Chaetomium thermophilum Putative mitochondrial outer membrane beta-barrel protein (CTHT_0046540)

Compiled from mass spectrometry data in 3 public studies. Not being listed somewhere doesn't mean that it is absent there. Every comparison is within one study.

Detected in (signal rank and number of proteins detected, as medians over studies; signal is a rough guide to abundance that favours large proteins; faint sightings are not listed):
• mycelium [no. 830 of 3700 (1 study)]
• cultured cells [no. 1800 of 5000 (1 study)]

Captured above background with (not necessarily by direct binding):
• anti-FLAG pull-downs from Chaetomium thermophilum membranes; SND3-TwinStrep/CCDC47-FLAG pull-down vs wild-type control pull-down: 3.1x (n=4)